# SPBP 18:0;O2

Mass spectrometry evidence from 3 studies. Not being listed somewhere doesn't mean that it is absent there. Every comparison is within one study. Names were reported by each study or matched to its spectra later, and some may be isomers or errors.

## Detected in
- blood serum (Mus musculus) | 2 studies
- blood serum (Mus musculus with Toxoplasma gondii) | 1 study
- blood plasma (Mus musculus) | 1 study

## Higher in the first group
- deoxycholic acid in drinking water vs plain water, both on chow diet — serum of adult male C57BL/6 mice — 1.9-fold (n=11)
- high-fat diet vs chow diet, both with plain water — serum of adult male C57BL/6 mice — 3.5-fold (n=11)